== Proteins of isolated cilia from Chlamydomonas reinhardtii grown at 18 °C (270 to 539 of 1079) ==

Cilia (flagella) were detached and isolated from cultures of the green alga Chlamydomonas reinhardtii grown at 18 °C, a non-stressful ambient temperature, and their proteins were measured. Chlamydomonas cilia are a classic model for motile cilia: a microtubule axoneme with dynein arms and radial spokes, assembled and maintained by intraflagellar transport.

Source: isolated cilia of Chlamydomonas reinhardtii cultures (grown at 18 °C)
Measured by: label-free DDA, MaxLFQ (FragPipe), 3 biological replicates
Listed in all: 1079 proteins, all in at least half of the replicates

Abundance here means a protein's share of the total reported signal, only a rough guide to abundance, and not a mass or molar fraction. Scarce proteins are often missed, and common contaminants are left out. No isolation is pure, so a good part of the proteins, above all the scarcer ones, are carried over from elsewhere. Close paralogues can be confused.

Gene or accession	Protein	Abundance (%)	Found in
Cre03.g800348_4532.1.p		0.064	3/3
CHLRE_11g468359v5	Pherophorin domain-containing protein	0.063	3/3
CreCp.g802263_4532.1.p		0.063	3/3
CHLRE_07g330700v5	Cilia- and flagella-associated protein 91	0.063	3/3
CHLRE_10g429100v5	proline--tRNA ligase	0.063	3/3
CHLRE_18g749447v5	ACT domain-containing protein	0.063	3/3
CHLRE_16g680700v5	Uncharacterized protein	0.062	3/3
CHLRE_01g032150v5	Uncharacterized protein	0.062	3/3
CreCp.g802312_4532.1.p		0.062	3/3
CHLRE_03g180450v5	5'-nucleotidase	0.062	3/3
CHLRE_14g613950v5	ABC transporter domain-containing protein	0.062	3/3
CHLRE_12g510800v5	Mg-protoporphyrin IX chelatase	0.06	3/3
IFT27	Intraflagellar transport protein 27	0.06	3/3
CHLRE_06g269950v5	Uncharacterized protein	0.06	3/3
CHLRE_12g520500v5	60S acidic ribosomal protein P0	0.06	3/3
CHLRE_06g272050v5	phosphoglycerate mutase (2,3-diphosphoglycerate-independent)	0.06	3/3
CHLRE_06g261900v5	Uncharacterized protein	0.06	3/3
CHLRE_12g555950v5	Uncharacterized protein	0.059	3/3
CHLRE_13g586700v5	PAS domain-containing protein	0.059	3/3
CHLRE_01g052000v5	CobW C-terminal domain-containing protein	0.059	3/3
CHLRE_12g549750v5	non-specific serine/threonine protein kinase	0.059	3/3
CHLRE_13g582800v5	ATP-grasp domain-containing protein	0.059	3/3
CHLRE_06g268800v5	Uncharacterized protein	0.059	3/3
CHLRE_03g151450v5	Fe2OG dioxygenase domain-containing protein	0.059	3/3
CHLRE_08g374700v5	Cilia- and flagella-associated protein 43	0.058	3/3
CHLRE_19g750597v5	Calcium-dependent protein kinase	0.058	3/3
CHLRE_02g105950v5	Flagellar associated protein 174	0.058	3/3
CHLRE_02g104900v5	Obg-like ATPase 1	0.058	3/3
CHLRE_12g494050v5	Large ribosomal subunit protein uL6 alpha-beta domain-containing protein	0.058	3/3
CHLRE_01g055420v5	Serine/threonine-protein phosphatase 2A 55 kDa regulatory subunit B	0.057	3/3
CHLRE_16g659850v5	Uncharacterized protein	0.057	3/3
Cre10.g459200_4532.1.p		0.057	3/3
CHLRE_13g603225v5	AAA+ ATPase domain-containing protein	0.057	3/3
CHLRE_13g602450v5	Uncharacterized protein	0.057	3/3
CHLRE_09g409350v5	Uncharacterized protein	0.057	3/3
CHLRE_17g739250v5	Protein kinase domain-containing protein	0.057	3/3
Cre02.g078600_4532.1.p		0.057	3/3
CHLRE_02g095149v5	Uncharacterized protein	0.056	3/3
CHLRE_01g015850v5	Uncharacterized protein	0.056	2/3
Cre03.g186300_4532.1.p		0.056	3/3
CHLRE_03g165950v5	Uncharacterized protein	0.056	3/3
CHLRE_01g027000v5	Uncharacterized protein	0.056	3/3
CHLRE_02g143307v5	Clp ATPase C-terminal domain-containing protein	0.056	3/3
CHLRE_06g306300v5	Mg-protoporphyrin IX chelatase	0.056	3/3
CHLRE_09g400923v5	Uncharacterized protein	0.056	3/3
CHLRE_06g272800v5	40S ribosomal protein S8	0.056	3/3
CHLRE_10g424250v5	Uncharacterized protein	0.056	3/3
Cre09.g396300_4532.1.p		0.055	3/3
CHLRE_02g078550v5	Trichohyalin-plectin-homology domain-containing protein	0.055	3/3
CFAP53	Cilia- and flagella-associated protein 53	0.055	3/3
CHLRE_03g171900v5	Flagellar associated protein	0.055	3/3
CHLRE_01g034550v5	EF-hand domain-containing protein	0.055	3/3
GBLP	Small ribosomal subunit protein RACK1	0.054	3/3
CHLRE_12g498550v5	Magnesium-protoporphyrin IX methyltransferase C-terminal domain-containing protein	0.054	3/3
CHLRE_17g740261v5	Uncharacterized protein	0.054	3/3
CHLRE_06g278194v5	Uncharacterized protein	0.054	3/3
CHLRE_08g362050v5	PAS domain-containing protein	0.054	3/3
CHLRE_11g467616v5	Intraflagellar transport protein 56	0.054	3/3
CHLRE_17g721250v5	Uncharacterized protein	0.053	3/3
CHLRE_03g160050v5	CCDC113/CCDC96 coiled-coil domain-containing protein	0.052	3/3
CHLRE_01g007051v5	Uncharacterized protein	0.052	3/3
Cre01.g038750_4532.1.p		0.052	2/3
CHLRE_01g030200v5	PPM-type phosphatase domain-containing protein	0.052	3/3
CHLRE_01g042800v5	Divinyl chlorophyllide a 8-vinyl-reductase, chloroplastic	0.052	3/3
CHLRE_03g161550v5	Uncharacterized protein	0.052	3/3
CHLRE_16g690879v5	Band 7 domain-containing protein	0.052	3/3
CHLRE_06g298350v5	Uncharacterized protein	0.051	3/3
CHLRE_02g112100v5	Central apparatus associated protein C1a-86	0.051	3/3
CreCp.g802332_4532.1.p		0.051	3/3
CHLRE_03g204150v5	Intraflagellar transport protein 80	0.05	3/3
CHLRE_12g536000v5	Phospholipid-transporting ATPase	0.05	3/3
CHLRE_09g415800v5	MI domain-containing protein	0.05	3/3
CHLRE_01g017650v5	Uncharacterized protein	0.05	3/3
CFAP45	Cilia- and flagella-associated protein 45	0.05	3/3
CHLRE_12g542350v5	UspA domain-containing protein	0.05	3/3
CHLRE_01g039250v5	Small ribosomal subunit protein uS5	0.05	3/3
CHLRE_12g501050v5	Aldehyde dehydrogenase domain-containing protein	0.05	3/3
CHLRE_09g387912v5	Uncharacterized protein	0.05	3/3
CHLRE_09g393650v5	Protein kinase domain-containing protein	0.05	3/3
CHLRE_02g107350v5	AAA+ ATPase domain-containing protein	0.05	3/3
CreCp.g802282_4532.1.p		0.05	3/3
Cre02.g095072_4532.1.p		0.05	3/3
CHLRE_02g143200v5	Alanine--tRNA ligase	0.049	3/3
CHLRE_06g308250v5	40S ribosomal protein S4	0.049	3/3
CHLRE_06g296850v5	Deleted in lung and esophageal cancer protein 1 Ig-like domain-containing protein	0.049	3/3
CHLRE_09g386400v5	E1 ubiquitin-activating enzyme	0.049	3/3
CHLRE_01g034000v5	Importin N-terminal domain-containing protein	0.049	3/3
CHLRE_05g234652v5	CobW C-terminal domain-containing protein	0.048	3/3
CHLRE_09g403200v5	Cytochrome b5 domain-containing protein 1	0.048	3/3
CHLRE_07g353450v5	Acetyl-coenzyme A synthetase	0.048	3/3
CHLRE_03g178500v5	Uncharacterized protein	0.048	3/3
PSBQ	Oxygen-evolving enhancer protein 3, chloroplastic	0.048	3/3
CHLRE_12g508750v5	Chlorophyll a-b binding protein, chloroplastic	0.047	3/3
TOC34	Translocase of chloroplast 34 homolog, chloroplastic	0.047	3/3
CHLRE_05g234700v5	Pyruvate kinase	0.047	3/3
DRC2	Dynein regulatory complex subunit 2	0.047	3/3
CHLRE_09g406600v5	Uncharacterized protein	0.047	3/3
CHLRE_06g275100v5	RRM domain-containing protein	0.047	3/3
CHLRE_07g313250v5	ABC transporter domain-containing protein	0.047	3/3
CHLRE_07g313550v5	GPI inositol-deacylase	0.047	3/3
CHLRE_09g390541v5	Serine aminopeptidase S33 domain-containing protein	0.047	3/3
CHLRE_17g737100v5	Meiosis-specific nuclear structural protein 1	0.046	3/3
CHLRE_01g034950v5	ABC transporter domain-containing protein	0.046	3/3
Cre17.g701250_4532.1.p		0.046	3/3
CHLRE_10g461250v5	Vesicle-fusing ATPase	0.046	3/3
CHLRE_15g635600v5	NAC-A/B domain-containing protein	0.046	3/3
CHLRE_16g654800v5	Uncharacterized protein	0.046	3/3
CHLRE_05g242200v5	EF-hand domain-containing protein	0.045	3/3
CHLRE_03g145727v5	tyrosine--tRNA ligase	0.045	3/3
CFAP126	Protein Flattop homolog	0.045	3/3
CHLRE_01g061077v5	Uncharacterized protein	0.045	3/3
CHLRE_08g358564v5	Heterokaryon incompatibility domain-containing protein	0.045	3/3
CHLRE_11g475000v5	Intraflagellar transport protein 121	0.045	3/3
CHLRE_17g719400v5	SET domain-containing protein	0.045	3/3
CHLRE_06g290950v5	Small ribosomal subunit protein uS7 domain-containing protein	0.045	3/3
CHLRE_02g077600v5	Flagellar associated protein	0.045	3/3
CHLRE_09g394102v5	Guanylate kinase 1	0.045	3/3
CHLRE_12g492700v5	FAS1 domain-containing protein	0.045	3/3
CHLRE_13g566650v5	Long-chain-fatty-acid--CoA ligase	0.045	3/3
Cre09.g393150_4532.1.p		0.044	3/3
CHLRE_17g728650v5	Uncharacterized protein	0.044	3/3
CHLRE_16g672650v5	Mitochondrial substrate carrier protein	0.044	3/3
CHLRE_02g114700v5	Peptidyl-prolyl cis-trans isomerase	0.044	2/3
CHLRE_11g482300v5	Spermatogenesis-associated protein 17	0.044	3/3
CHLRE_17g701700v5	Uncharacterized protein	0.044	3/3
CHLRE_11g477300v5	Phosphatase PP2A regulatory subunit A/Splicing factor 3B subunit 1-like HEAT repeat domain-containing protein	0.044	3/3
CHLRE_03g161400v5	Tryptophan synthase	0.043	3/3
CHLRE_07g335750v5	Uncharacterized protein	0.043	3/3
CHLRE_13g589450v5	VWFA domain-containing protein	0.043	3/3
SSNA1	Microtubule nucleation factor SSNA1	0.043	3/3
CHLRE_02g079300v5	Uncharacterized protein	0.043	3/3
ARL3	ADP-ribosylation factor-like protein 3	0.043	3/3
CHLRE_06g278234v5	WW domain-containing protein	0.043	3/3
Cre16.g656400_4532.1.p		0.043	3/3
Cre13.g565800_4532.1.p		0.042	3/3
CHLRE_01g012800v5	Uncharacterized protein	0.042	3/3
CHLRE_02g143400v5	Phosphodiesterase	0.042	3/3
CHLRE_01g009500v5	Uncharacterized protein	0.042	3/3
CHLRE_09g395250v5	Cilia- and flagella-associated protein 36	0.042	3/3
CHLRE_17g719000v5	RNA helicase	0.042	3/3
CHLRE_01g054800v5	Paladin	0.042	3/3
CHLRE_06g280350v5	Flagellar associated protein	0.041	3/3
CHLRE_07g344950v5	Chlorophyll a-b binding protein, chloroplastic	0.041	3/3
CHLRE_02g093750v5	Thioredoxin domain-containing protein	0.041	3/3
CHLRE_03g185550v5	Sedoheptulose-1,7-bisphosphatase, chloroplastic	0.041	3/3
CHLRE_12g518050v5	Flagellar associated protein	0.041	3/3
CHLRE_01g002500v5	Uncharacterized protein	0.04	3/3
CHLRE_01g050950v5	Geranylgeranyl diphosphate reductase, chloroplastic	0.04	3/3
Cre10.g449250_4532.1.p		0.04	3/3
CHLRE_01g061442v5	Elongin-C	0.04	3/3
Cre08.g800895_4532.1.p		0.04	3/3
CFAP74	Cilia- and flagella-associated protein 74	0.04	3/3
CHLRE_09g390578v5	Ion transport domain-containing protein	0.04	3/3
CHLRE_11g476376v5	RNA polymerase III subunit RPC82-related helix-turn-helix domain-containing protein	0.04	3/3
CHLRE_03g193800v5	asparagine--tRNA ligase	0.04	3/3
Cre06.g257500_4532.1.p		0.04	3/3
CHLRE_07g325751v5	Uncharacterized protein	0.04	3/3
Cre08.g800896_4532.1.p		0.04	3/3
CHLRE_13g602400v5	Kinesin-like protein KIN-8B	0.04	3/3
CHLRE_03g149100v5	Citrate synthase	0.04	3/3
CHLRE_11g467950v5	Uncharacterized protein	0.04	3/3
CHLRE_12g498850v5	cathepsin X	0.039	3/3
CHLRE_11g467561v5	Uncharacterized protein	0.039	3/3
FAP	Fatty acid photodecarboxylase, chloroplastic	0.039	3/3
CHLRE_16g657550v5	Uncharacterized protein	0.039	3/3
Cre01.g049950_4532.1.p		0.039	3/3
CHLRE_17g717150v5	Cilia- and flagella-associated protein 263	0.039	3/3
CHLRE_01g002550v5	Protein kinase domain-containing protein	0.038	3/3
CHLRE_03g199500v5	Flagellar associated protein	0.038	3/3
CHLRE_02g080200v5	transketolase	0.038	3/3
CHLRE_12g537581v5	MGS-like domain-containing protein	0.038	3/3
CHLRE_12g560350v5	non-specific serine/threonine protein kinase	0.037	3/3
CHLRE_10g418950v5	Kinesin motor domain-containing protein	0.037	3/3
CHLRE_16g651923v5	prolycopene isomerase	0.037	3/3
CHLRE_03g146527v5	glutamate-5-semialdehyde dehydrogenase	0.037	3/3
Cre09.g394213_4532.1.p		0.037	3/3
CHLRE_11g467770v5	Phosphoglycerate kinase	0.037	3/3
CHLRE_01g021950v5	Dynein heavy chain	0.037	3/3
CHLRE_17g705000v5	Uncharacterized protein	0.037	3/3
CHLRE_06g265950v5	AAA+ ATPase domain-containing protein	0.037	3/3
CHLRE_17g698365v5	Uncharacterized protein	0.037	3/3
CHLRE_06g297200v5	Flagellar associated protein	0.037	3/3
CHLRE_18g749947v5	EFHB C-terminal EF-hand domain-containing protein	0.037	3/3
CHLRE_02g113200v5	Glutamine synthetase	0.037	3/3
CHLRE_03g145387v5	Flagellar associated protein	0.037	3/3
Cre12.g485050_4532.1.p		0.036	3/3
CHLRE_01g019600v5	Uncharacterized protein	0.036	3/3
CHLRE_11g469000v5	Uncharacterized protein	0.036	3/3
CHLRE_16g680250v5	Uncharacterized protein	0.036	3/3
CHLRE_13g573500v5	Uncharacterized protein	0.036	3/3
CHLREDRAFT_168484	Small ribosomal subunit protein eS1	0.036	3/3
CHLRE_13g567800v5	Serine/threonine protein phosphatase 2A regulatory subunit	0.036	3/3
CHLRE_12g498200v5	Uncharacterized protein	0.036	3/3
CHLRE_03g144144v5	Uncharacterized protein	0.035	3/3
CHLRE_12g484900v5	Uncharacterized protein	0.035	3/3
DRC4	Dynein regulatory complex subunit 4	0.035	3/3
CHLRE_09g387689v5	Flagellar associated protein	0.035	3/3
D1BLIC	Cytoplasmic dynein 2 light intermediate chain 1	0.035	3/3
CHLRE_17g712900v5	Uncharacterized protein	0.035	3/3
CHLRE_03g151000v5	Uncharacterized protein	0.035	3/3
CHLRE_10g420750v5	Ribosomal protein eL8/eL30/eS12/Gadd45 domain-containing protein	0.035	3/3
CHLRE_08g358561v5	Uncharacterized protein	0.035	3/3
CHLRE_04g219250v5	Osm-6-like protein	0.035	3/3
CHLRE_17g717100v5	Protein kinase domain-containing protein	0.035	3/3
CHLRE_12g497200v5	Uncharacterized protein	0.034	3/3
CHLRE_16g682800v5	Uncharacterized protein	0.034	3/3
CHLRE_10g440950v5	IQCH-like ATP-grasp domain-containing protein	0.034	3/3
CHLRE_12g522150v5	Uncharacterized protein	0.034	3/3
CHLRE_04g224250v5	Uncharacterized protein	0.034	3/3
GSA	Glutamate-1-semialdehyde 2,1-aminomutase, chloroplastic	0.034	3/3
CHLRE_09g394200v5	FAS1 domain-containing protein	0.034	3/3
CHLRE_13g565750v5	Tr-type G domain-containing protein	0.034	3/3
CHLRE_07g350350v5	Uncharacterized protein	0.034	3/3
CHLRE_06g308500v5	Carbamoyl phosphate synthase arginine-specific small chain	0.034	3/3
CHLRE_11g468300v5	Uncharacterized protein	0.034	3/3
CHLRE_12g509200v5	GH16 domain-containing protein	0.034	3/3
CHLRE_09g397697v5	Large ribosomal subunit protein uL4 C-terminal domain-containing protein	0.034	3/3
CHLRE_04g218150v5	protein-serine/threonine phosphatase	0.034	3/3
CHLRE_17g726750v5	Phospho-2-dehydro-3-deoxyheptonate aldolase	0.034	3/3
CHLRE_03g167051v5	glutaminase	0.033	3/3
CHLRE_17g723900v5	Uncharacterized protein	0.033	3/3
CHLRE_03g204601v5	Adenosine kinase	0.033	3/3
CHLRE_09g393506v5	Uncharacterized protein	0.033	3/3
CHLRE_16g654150v5	Flagellar associated protein	0.033	3/3
CHLRE_14g628100v5	RRM domain-containing protein	0.033	3/3
CHLRE_01g025450v5	Dynein regulatory complex protein 9	0.033	3/3
CHLRE_09g388850v5	Calcium-transporting ATPase	0.033	3/3
CHLRE_09g397142v5	Ion transport domain-containing protein	0.032	3/3
CHLRE_14g615950v5	Elongation factor EF-3	0.032	3/3
CHLRE_04g215250v5	Uncharacterized protein	0.032	3/3
CHLRE_12g486650v5	Uncharacterized protein	0.032	3/3
CHLRE_04g225200v5	Uncharacterized protein	0.032	3/3
CHLRE_14g624450v5	Guanylate cyclase domain-containing protein	0.032	3/3
Cre04.g216250_4532.1.p		0.032	2/3
CHLRE_12g560300v5	RRM domain-containing protein	0.032	3/3
FAP100	Cilia- and flagella-associated protein 100	0.031	3/3
CHLRE_16g688650v5	Uncharacterized protein	0.031	3/3
CHLRE_08g358580v5	Carbamoyl phosphate synthase arginine-specific large chain, chloroplastic	0.031	3/3
CHLRE_10g463370v5	Uncharacterized protein	0.031	2/3
Cre09.g416550_4532.1.p		0.031	3/3
CHLRE_17g701200v5	Large ribosomal subunit protein eL14 domain-containing protein	0.031	3/3
CHLRE_14g612750v5	Lebercilin domain-containing protein	0.031	3/3
CHLRE_01g055400v5	Srp40 C-terminal domain-containing protein	0.031	3/3
Cre10.g435800_4532.1.p		0.031	3/3
Cre08.g374650_4532.1.p		0.031	3/3
CHLRE_02g143050v5	Uncharacterized protein	0.03	3/3
CHLRE_02g083600v5	Obg-like ATPase 1	0.03	3/3
CHLRE_14g621450v5	Large ribosomal subunit protein uL18 C-terminal eukaryotes domain-containing protein	0.03	3/3
CHLRE_01g016528v5	Probable bifunctional methylthioribulose-1-phosphate dehydratase/enolase-phosphatase E1	0.03	3/3
CHLRE_14g625550v5	Flagellar associated protein	0.03	2/3
CHLRE_01g054600v5	TIR domain-containing protein	0.03	3/3
CHLRE_05g232750v5	non-specific serine/threonine protein kinase	0.03	3/3
CHLRE_01g033091v5	Diphthine--ammonia ligase	0.03	3/3
CHLRE_12g512600v5	Large ribosomal subunit protein uL15/eL18 domain-containing protein	0.03	3/3
CHLRE_02g093850v5	Cyclic nucleotide-binding domain-containing protein	0.03	3/3
CHLRE_07g314150v5	Zeta-carotene desaturase	0.03	3/3
IFT46	Intraflagellar transport protein 46	0.03	3/3
CreCp.g802320_4532.1.p		0.03	3/3
CHLRE_17g746697v5	Uncharacterized protein	0.029	3/3
CreCp.g802280_4532.1.p		0.029	3/3
CHLRE_06g256450v5	Central apparatus associated protein C1a-34	0.029	3/3
CHLRE_06g263250v5	Uncharacterized protein	0.029	3/3
CHLRE_14g624900v5	Uncharacterized protein	0.029	3/3
CHLRE_01g025350v5	YdbS-like PH domain-containing protein	0.029	3/3
CHLRE_01g020918v5	Peptidase M16C associated domain-containing protein	0.029	3/3
CHLRE_14g633750v5	TOG domain-containing protein	0.029	3/3
CHLRE_02g142352v5	Aminoacyl-transfer RNA synthetases class-II family profile domain-containing protein	0.029	3/3
CHLRE_14g631900v5	EndoU domain-containing protein	0.029	3/3
CHLRE_13g574900v5	1,3-beta-glucan synthase	0.029	3/3
CHLRE_03g182050v5	Long-chain-fatty-acid--CoA ligase	0.029	3/3